# Mus musculus Pkp2 Plakophilin-2 [Q9CQ73]

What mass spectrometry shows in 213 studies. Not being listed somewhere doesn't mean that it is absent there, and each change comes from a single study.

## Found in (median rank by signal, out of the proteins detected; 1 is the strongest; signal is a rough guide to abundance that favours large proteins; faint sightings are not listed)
- heart infarct border zone  no. 240 of 2900 (1 study)
- heart left ventricle  no. 300 of 3900 (4 studies, 190 to 550)
- right ventricle  no. 340 of 4800 (4 studies, 280 to 690)
- left ventricle  no. 370 of 4800 (5 studies, 270 to 870)
- intestinal crypts  no. 350 of 3800 (2 studies, 260 to 440)
- heart  no. 350 of 3400 (29 studies, middle half 230 to 460)
- right atrium  no. 540 of 5500 (2 studies, 430 to 650)
- left atrium  no. 530 of 5300 (2 studies, 380 to 680)
- cardiomyocytes  no. 360 of 1800 (3 studies, 220 to 480)
- proximal colon  no. 760 of 5900 (1 study)
- distal colon  no. 790 of 6000 (1 study)
- ileum  no. 850 of 6100 (1 study)
- cardiac outflow tract  no. 910 of 6200 (1 study)
- glomeruli  no. 1100 of 9700 (1 study)
- gastric epithelial cells  no. 780 of 4400 (1 study)
- intestinal epithelial cells  no. 1200 of 7300 (1 study)
- hepatocytes  no. 1200 of 6600 (3 studies, 1100 to 2000)
- intestine  no. 1400 of 7600 (3 studies, 1100 to 2900)
- Paneth cells (Mus musculus with Salmonella enterica)  no. 1200 of 4600 (1 study)
- Paneth cells  no. 1200 of 4600 (1 study)
- nucleus pulposus  no. 1200 of 4300 (1 study)
- small intestine epithelium  no. 1500 of 4900 (1 study)
- large intestine  no. 1900 of 7300 (1 study)
- glomerulus  no. 2000 of 7400 (2 studies, 1500 to 2400)
- podocytes  no. 1700 of 5500 (2 studies, 960 to 2500)
- LM3 cells  no. 1800 of 5800 (1 study)
- thoracic aorta  no. 2200 of 7900 (1 study)
- liver  no. 1900 of 5500 (47 studies, middle half 1400 to 2500)
- pancreas  no. 2500 of 7900 (1 study)
- colon  no. 1900 of 4400 (8 studies, middle half 1500 to 2200)
- mIMCD-3 cells  no. 1900 of 4700 (1 study)
- stomach  no. 2500 of 7700 (3 studies, 2300 to 4000)
- alveolar type 2 cells  no. 1800 of 3700 (1 study)
- lung adenocarcinoma cells  no. 2200 of 5500 (1 study)
- small intestine  no. 2300 of 6000 (2 studies, 1800 to 2800)
- visceral adipose tissue  no. 2600 of 6300 (2 studies, 2500 to 2700)
- posterior presomitic mesoderm  no. 2900 of 7800 (1 study)
- lung  no. 2700 of 6300 (12 studies, middle half 1300 to 3500)
- small cell lung cancer cells  no. 2600 of 5700 (1 study)
- subcutaneous adipose tissue  no. 3200 of 8700 (1 study)
- anterior presomitic mesoderm  no. 3100 of 7800 (1 study)
- neural stem cells  no. 2000 of 3100 (1 study)
- somites  no. 3200 of 7800 (1 study)
- dentate gyrus  no. 2500 of 4700 (1 study)
- embryo  no. 2800 of 5700 (1 study)
- kidney tubules  no. 2900 of 6100 (2 studies, 2600 to 3200)
- kidney glomerulus  no. 3500 of 8800 (1 study)
- thalamus  no. 3500 of 8800 (1 study)
- head  no. 2900 of 5800 (1 study)
- hippocampus  no. 2800 of 5600 (14 studies, middle half 2500 to 3800)
- iKras PDAC cells  no. 2700 of 5100 (1 study)
- GT1-7 cells  no. 2300 of 3700 (1 study)
- muscle stem cells  no. 3300 of 6900 (1 study)
- gastruloids  no. 2900 of 5000 (1 study)
- kidney  no. 3400 of 6700 (8 studies, middle half 3000 to 3800)
- induced regulatory T cells  no. 2600 of 3800 (1 study)
- lung fibroblasts  no. 3600 of 7100 (1 study)
- hepatoma cells  no. 4000 of 8600 (1 study)
- brain  no. 3800 of 7700 (4 studies, 2600 to 4700)
- hypothalamus  no. 3500 of 6300 (1 study)
- embryonic stem cells  no. 3100 of 5000 (12 studies, middle half 2900 to 3400)
- CGR8 cells  no. 3400 of 6000 (1 study)
- AML12 cells  no. 3300 of 5600 (2 studies, 2000 to 4600)
- embryonic fibroblasts  no. 3800 of 7300 (4 studies, 1900 to 4600)
- Th17 cells  no. 3500 of 6000 (1 study)
- C2C12 cells  no. 3900 of 7200 (1 study)
- mini-oocytes  no. 3700 of 6000 (1 study)
- gonadal white adipocytes  no. 4100 of 7600 (1 study)
- pancreatic cancer cells  no. 4100 of 7100 (1 study)
- gonadal adipose tissue  no. 3900 of 6400 (1 study)
- CD8+ T cells  no. 4400 of 7700 (1 study)
- pluripotent stem cells  no. 4200 of 7000 (1 study)
- cortical astrocytes  no. 4100 of 6500 (1 study)
- ML-1 cells  no. 4300 of 7000 (1 study)
- MH22a cells  no. 4200 of 6300 (1 study)
- IMG microglial cells  no. 4800 of 7700 (2 studies, 3900 to 5700)
- Th2 cells  no. 4700 of 7200 (1 study)
- brown adipose tissue  no. 4900 of 7900 (1 study)
- retina  no. 4900 of 7700 (1 study)
- BV-2 cells  no. 5200 of 8100 (1 study)
- cerebral cortex  no. 5400 of 8600 (1 study)

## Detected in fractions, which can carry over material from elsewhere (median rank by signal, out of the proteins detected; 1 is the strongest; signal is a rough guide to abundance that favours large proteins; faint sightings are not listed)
- intestinal organoids, mitochondria  no. 410 of 2700 (1 study)
- heart left ventricle, soluble fraction  no. 500 of 3800 (1 study)
- lung, extracellular vesicles  no. 440 of 2600 (1 study)
- heart, mitochondria  no. 630 of 3000 (1 study)
- liver, nuclear extract  no. 940 of 6500 (1 study)
- iKras PDAC cells, RNA-bound proteins (OOPS interface)  no. 600 of 2600 (1 study)
- liver, extracellular matrix  no. 730 of 2800 (1 study)
- epiblast stem cells, chromatin  no. 980 of 4000 (1 study)
- hippocampus, synaptosomes  no. 1700 of 8100 (1 study)
- pluripotent stem cells, chromatin  no. 1400 of 5600 (1 study)
- lung, nuclear extract  no. 1800 of 7400 (1 study)

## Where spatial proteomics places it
- plasma membrane  liver

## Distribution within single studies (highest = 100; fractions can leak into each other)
- podocytes 100, glomerular endothelial cells 4
- liver 100, kidney 42, brain 27
- liver 100, kidney 47, brain 34
- heart 100, large intestine 19, small intestine 19, stomach 16, down to subcutaneous white adipose tissue 3
- hippocampus 100, septum 55, striatum 33, tectum 28, down to olfactory bulb 18
- fractions of 4T1 cells: small extracellular vesicles 100, blebbisomes 67, large extracellular vesicles 48, motile vesicles 34, down to 2800 g pellet 26

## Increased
- Acly shRNA knockdown vs control — mouse C3H10T1/2 cells — 1.9-fold (n=3)
- 24 h of epiblast-like cell induction vs untreated — mouse embryonic stem cells (E14TG2a) differentiated towards epiblast-like cells — 3.8-fold (n=4)
- 48 h of epiblast-like cell induction vs untreated — mouse embryonic stem cells (E14TG2a) differentiated towards epiblast-like cells — 4.7-fold (n=4)
- 72 h of epiblast-like cell induction vs untreated — mouse embryonic stem cells (E14TG2a) differentiated towards epiblast-like cells — 3.9-fold (n=4)
- serum/LIF steady state vs 2iL ground state — mouse E14Tg2a embryonic stem cells — 2.5-fold (n=3)
- epiblast-like stem cells (72 h) vs 2iL ground state — mouse E14Tg2a embryonic stem cells — 5-fold (n=3)
- 2iL to serum/LIF for 1 day vs 2iL — mouse E14Tg2a embryonic stem cells — 2.6-fold (n=3)
- 2iL to serum/LIF for 3 days vs 2iL — mouse E14Tg2a embryonic stem cells — 4.6-fold (n=3); this study has 3 more such comparisons
- XO vs XX wild type — female 1.8 XX mouse embryonic stem cells — 2.6-fold (n=6)
- Rbm20-R636Q homozygous (DCM) vs wild type, both given PBS — hearts of mice — 1.4-fold (n=4)
- 8F mini-oocytes (day 21) vs in vivo fully grown oocytes — oocyte-like cells (mini-oocytes) induced in culture from mouse embryonic stem cells vs fully grown oocytes collected from ovaries of mice — 5.6-fold (n=3)

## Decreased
- 4 weeks vs 1 week of age — brain of C57BL/6J mice — 7.9-fold (n=9)
- wild-type C. rodentium-attached cells (6 dpi) vs uninfected — EpCAM+ colonic epithelial cells sorted from distal colon of C57BL/6 mice — 1.5-fold (n=3)
- CRM12 C. rodentium-attached cells (6 dpi) vs uninfected — EpCAM+ colonic epithelial cells sorted from distal colon of C57BL/6 mice — 1.5-fold (n=3)
- ZNG1 mutant vs wild type, both with Beng50 — cultured mouse cells with mutant ZNG1 vs cultured mouse cells with wild-type ZNG1 — 1.5-fold (n=4)
- wild-type LSD1 rescue vs Lsd1 knockout — mouse CCE embryonic stem cells — 1.3-fold (n=4)
- 72 h vs 0 h — mouse embryonic stem cell-derived gastruloids — 1.7-fold (n=3)
- 96 h vs 0 h — mouse embryonic stem cell-derived gastruloids — 1.9-fold (n=3)
- 48 h vs 0 h — mouse embryonic stem cell-derived gastruloids — 1.7-fold (n=3)
- 120 h vs 0 h — mouse embryonic stem cell-derived gastruloids — 9.7-fold (n=3)
- Kras G12D induction (doxycycline 24 h) vs uninduced — RNA-crosslinked protein interface fraction (OOPS) of mouse iKras pancreatic ductal adenocarcinoma cells — 2.4-fold (n=6)
- anti-THSD7A IgG vs control IgG, in wild-type mice — isolated glomeruli of mice — 1.8-fold (n=7)
- bleomycin-induced fibrosis at day 28 vs healthy day 0 — lung tissue of mice — 1.6-fold (n=4)
- Ndufs4 knockout vs non-targeting control — allograft tumors of mouse melanoma cells grown in C57BL/6 mice — 1.4-fold (n=4)
- LPS vs untreated, in ROSA control knockout cells — RAW264.7-Dox-Cas9 mouse macrophage cells with Cas9 induced by doxycycline — 1.5-fold (n=3)
- Pkp2 conditional knockout vs control — right ventricle of mice — 1.7-fold (n=5)

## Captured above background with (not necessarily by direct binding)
- PSD95 intrabody-TurboID vs control TurboID, wild-type mice, 1 month — biotinylated proteins captured from hippocampal CA1 pyramidal neurons of mice — 5.9-fold (n=4)
- PSD95 intrabody-TurboID vs control TurboID, AppNL-G-F mice, 1 month — biotinylated proteins captured from hippocampal CA1 pyramidal neurons of mice — 4.5-fold (n=4)
- PSD95 intrabody-TurboID vs control TurboID, wild-type mice, 6 months — biotinylated proteins captured from hippocampal CA1 pyramidal neurons of mice — 3.7-fold (n=4)
- PSD95 intrabody-TurboID vs control TurboID, AppNL-G-F mice, 6 months — biotinylated proteins captured from hippocampal CA1 pyramidal neurons of mice — 4.6-fold (n=4); this study has 3 more such comparisons
- hydroxylamine-treated vs no-hydroxylamine control, LPS-stimulated cells — acyl-biotin exchange pull-downs from immortalized mouse bone marrow-derived macrophages — quantified only in LPS HA+ (n=3)
- GR ChIP vs IgG ChIP, high-fat diet — anti-GR chromatin pull-downs from liver of mice on a high-fat diet vs anti-IgG chromatin pull-downs from liver of mice on a high-fat diet — quantified only in HF GR (n=3)
- GST-Zfp697 pull-down vs GST alone — GST pull-downs from nuclear extracts of livers of adult male C57BL/6N mice — 41-fold (n=3)
- BMAL1 pull-down vs control IgG — anti-BMAL1, anti-CLOCK and control IgG chromatin pull-downs from crosslinked nuclear extracts of liver of adult C57BL/6N mice — 8.3-fold (n=4)
- BMAL1 pull-down vs IgG control, ZT4 — chromatin immunoprecipitates from formaldehyde-crosslinked lung of C57BL/6N mice — 2.7-fold (n=3)
- BMAL1 pull-down vs IgG control, ZT7 — chromatin immunoprecipitates from formaldehyde-crosslinked lung of C57BL/6N mice — 4.1-fold (n=3)
- BMAL1 pull-down vs control IgG — anti-BMAL1, anti-CLOCK and control IgG chromatin pull-downs from crosslinked nuclear extracts of lung of adult C57BL/6N mice — quantified only in Lung BMAL1 (n=4)
- 3XFLAG-YAP pull-down vs 3XFLAG-Ruby pull-down — anti-FLAG pull-downs from conditionally immortalized mouse podocytes (hsMPs) expressing 3XFLAG-tagged protein — quantified only in YAP bait (n=5)

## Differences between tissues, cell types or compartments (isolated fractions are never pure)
- MoVes vs small EVs — extracellular vesicles from mouse 4T1 breast cancer cells — 2.6-fold lower (n=3)
- MoVes vs large EVs — extracellular vesicles from mouse 4T1 breast cancer cells — 1.6-fold lower (n=3)
- kidney vs brain — Mus musculus — 1.5-fold higher (n=2)
- kidney vs brain — Mus musculus — 1.3-fold higher (n=2)
- kidney vs liver, ZT4 — Mus musculus nuclear extract — 6.1-fold lower (n=3)
- kidney vs liver, ZT7 — Mus musculus nuclear extract — 5.1-fold lower (n=3)
- kidney vs liver, ZT10 — Mus musculus nuclear extract — 4.3-fold lower (n=3)
- liver vs brain — Mus musculus — 3.6-fold higher (n=2)
- liver vs brain — Mus musculus — 2.9-fold higher (n=2)
- lung vs liver, ZT7 — Mus musculus nuclear extract — 3.2-fold lower (n=3)
- podocytes vs endothelial cells — Mus musculus — 23-fold higher (n=5)
- TIS vs parental cell lysate — Mus musculus T-cell blasts — quantified only in CD4 TIS (n=3)

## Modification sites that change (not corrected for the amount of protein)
- S102 phosphorylation (Q9CQ73): chronic insulin vs untreated, both insulin-stimulated — mouse 3T3-L1 adipocytes differentiated in culture — 2.6-fold higher (n=4)
- S102 phosphorylation (Q9CQ73): dexamethasone vs untreated, both insulin-stimulated — mouse 3T3-L1 adipocytes differentiated in culture — 1.8-fold higher (n=4)
- S151 phosphorylation (Q9CQ73): chronic insulin vs untreated, both insulin-stimulated — mouse 3T3-L1 adipocytes differentiated in culture — 1.9-fold higher (n=4)
- S151 phosphorylation (Q9CQ73): dexamethasone vs untreated, both insulin-stimulated — mouse 3T3-L1 adipocytes differentiated in culture — 1.6-fold higher (n=4)
- S151 phosphorylation (Q9CQ73): 24 h of epiblast-like cell induction vs untreated — mouse embryonic stem cells (E14TG2a) differentiated towards epiblast-like cells — 6.2-fold higher (n=4)
- S151 phosphorylation (Q9CQ73): 72 h of epiblast-like cell induction vs untreated — mouse embryonic stem cells (E14TG2a) differentiated towards epiblast-like cells — 6.2-fold higher (n=4)
- S154 phosphorylation (Q9CQ73): HBSS starvation (1 h) vs fed DMEM, in ULK1-re-expressing cells — ULK1/ULK2 double knockout mouse embryonic fibroblasts — 1.5-fold higher (n=5)
- S154 phosphorylation (Q9CQ73): 24 h of epiblast-like cell induction vs untreated — mouse embryonic stem cells (E14TG2a) differentiated towards epiblast-like cells — 4.8-fold higher (n=4)
- S154 phosphorylation (Q9CQ73): 72 h of epiblast-like cell induction vs untreated — mouse embryonic stem cells (E14TG2a) differentiated towards epiblast-like cells — 5.9-fold higher (n=4)
- S155 phosphorylation (Q9CQ73): chronic insulin vs untreated, both insulin-stimulated — mouse 3T3-L1 adipocytes differentiated in culture — 1.9-fold higher (n=4)
- S155 phosphorylation (Q9CQ73): dexamethasone vs untreated, both insulin-stimulated — mouse 3T3-L1 adipocytes differentiated in culture — 1.6-fold higher (n=4)
- S155 phosphorylation (Q9CQ73): dexamethasone vs untreated, both unstimulated — mouse 3T3-L1 adipocytes differentiated in culture — 1.8-fold higher (n=4)
- S155 phosphorylation (Q9CQ73): 24 h of epiblast-like cell induction vs untreated — mouse embryonic stem cells (E14TG2a) differentiated towards epiblast-like cells — 5.1-fold higher (n=4)
- S155 phosphorylation (Q9CQ73): 72 h of epiblast-like cell induction vs untreated — mouse embryonic stem cells (E14TG2a) differentiated towards epiblast-like cells — 4.8-fold higher (n=4)
- S232 phosphorylation (Q9CQ73): HBSS starvation (1 h) vs fed DMEM, in ULK1-re-expressing cells — ULK1/ULK2 double knockout mouse embryonic fibroblasts — 2.7-fold higher (n=5)
- T240 phosphorylation (Q9CQ73): dexamethasone vs untreated, both insulin-stimulated — mouse 3T3-L1 adipocytes differentiated in culture — 2.1-fold higher (n=4)